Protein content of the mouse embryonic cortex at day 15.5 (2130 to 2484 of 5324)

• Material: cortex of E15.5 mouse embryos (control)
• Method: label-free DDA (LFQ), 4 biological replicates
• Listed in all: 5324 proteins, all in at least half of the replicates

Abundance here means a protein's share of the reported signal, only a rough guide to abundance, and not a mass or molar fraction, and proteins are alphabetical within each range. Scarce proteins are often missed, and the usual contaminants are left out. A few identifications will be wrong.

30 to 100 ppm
Abcd3; Acadsb; Acot13; Acot2; Acss1; Add3; Adissp; Adnp; Ado; Adprs; Agpat1; Akt1; Akt2; Aldh1l2; Aldh4a1; Aldh7a1; Amph; Apeh; Apip; Apmap.
Apoa4; App; Arfgap2; Asap2; Atf7ip; Atg3; Atg5; Atl1; Atp1b1; Atp5mk; Atp6v0d1; Auts2; Bacc1; Bag5; Bcap31; Bckdha; Bclaf1; Bcr; Birc6; Bpnt2.
Brcc3; Brd4; Btbd8; C2cd5; Calb2; Cald1; Camsap2; Cbfb; Cbx1; Ccdc47; Cdc16; Cdc42ep4; Cdk2ap1/Cdk2ap2; Cdk5; Cdk6; Celf4; Cend1; Chm; Chmp1a; Chmp7.
Ciao2b; Clstn1; Cltb; Cmas; Cnnm3; Cnot10; Cnot7; Cnpy3; Cops5; Coro2b; Cox17; Cox20; Cpne3; Creb1; Crym; Cwc15; Cyfip2; Cyth2; Dap; Dcaf8.
Dclk2; Dctn6; Dcun1d1; Ddi2; Dhcr7; Dhx30; Dhx38; Dido1; Dis3; Dlg1; Dlg4; Dnajb1; Dr1; Eci2; Eefsec; Eif2b1; Eif2b3; Eif2b4; Eif4g3; Elac2.
Elp5; Emc7; Eml4; Eno2; Epb41l2; Epc1; Epha5; Ergic3; Ethe1; Exoc2; Exog; Exosc4; Exosc5; Exosc7; Fads2; Faf1; Fam193b; Fbxl20; Fbxo21; Fbxo22.
Fermt2; Flot2; Fn3krp; Gabarap; Gabarapl2; Gak; Gfus; Git2; Gldc; Glrx; Gmip; Gmppb; Gna13; Grn; Gse1; Gtf2e1; Gtf2f1; Hdac6; Hip1; Hip1r.
Hirip3; Hpcal1; Hpf1; Hsdl1; Igf2bp2; Igfbpl1; Ik; Ilk; Inip; Ints3; Ipo11; Irf3; Islr2; Isyna1; Jup; Khdc4; Kif3b; Lgals1; Limd2; Lman1.
Lman2l; Lrch2; Lrp8; Lrrc57; Lrrc58; Lzts1; Maged1; Map2k2; Marchf5; Mast2; Med27; Mettl26; Mlst8; Mob1a; Mob4; Mogs; Morc2a; Mrpl15; Mrpl44; Mrpl50.
Mrps28; Mrrf; Mtarc2; Mtcl2; Mtcl3; Mtfr1l; Mtmr2; Mtx1; Mvb12b; Mvd; Ncdn; Nck2; Ncs1; Ndc1; Ndufaf2; Necap1; Nelfa; Nf2; Nfu1; Nhlrc2.
Nnt; Nop58; Nrf1; Nrp1; Nsdhl; Ntpcr; Nup35; Nup37; Nup58; Nxf1; Osbpl11; Pak4; Paox; Papola; Pbx3; Pcyox1; Pcyox1l; Pde12; Pde6d; Pdxdc1.
Pgam5; Pgp; Pgpep1; Phax; Pih1d1; Plcb1; Plin3; Plpbp; Pls3; Plxna1; Pmpcb; Pofut1; Pold2; Pold3; Poldip2; Ppa2; Ppie; Ppif; Ppil3; Ppil4.
Ppp1r10; Ppp1r18; Ppp1r2; Ppp2r2b; Ppp4r2; Ppt1; Prkce; Prpf6; Psmg1; Pum2; Pura; Pwp1; Pxn; Splicing factor C9orf78 homolog (Q3TQI7); UPF0690 protein C1orf52 homolog (Q9CWU4); Qtrt2; Rab3d; Rab5b; Rabep1; Rad23b.
Rai14; Ramac; Rapgef1; Rbm26; Rbm27; Rcn3; Rer1; Rfk; Rfx3; Rpap3; Rps6ka3; Rrbp1; Sacm1l; Sarm1; Sbds; Scaf8; Sccpdh; Sec62; Sec63; Sema4c.
Serf2/Serf1; Sez6; Sh3pxd2b; Sirt2; Slc4a1ap; Slc7a5; Smad2; Smc1a; Snap29; Snx5; Sod2; Sorbs1; Sort1; Sri; Srp9; Srpk1; Ss18l1; Ssh2; Ssna1; Ssu72.
Stambp; Strn; Stt3b; Suclg2; Sugp1; Sun2; Supt4h1b/Supt4h1a; Sympk; Synrg; Tax1bp1; Tbce; Tceal5; Tdrd3; Tdrkh; Tigar; Timm44; Tle5; Tm9sf3; Tmed4; Tollip.
Tomm20; Trim33; Trmt2a; Ttc1; Ttc5; Txndc15; Txnrd2; Uaca; Ube2d3; Ube4b; Ubl7; Ublcp1; Ubr5; Ubr7; Ubxn4; Ufd1; Unc119b; Uros; Usp22; Vac14.
Vasp; Vcpip1; Vezf1; Vps25; Vps45; Wdr37; Wdr6; Wdr82; Wiz; Wnk2; Ylpm1; Znf638; Znrf2; Zpr1; Zyx.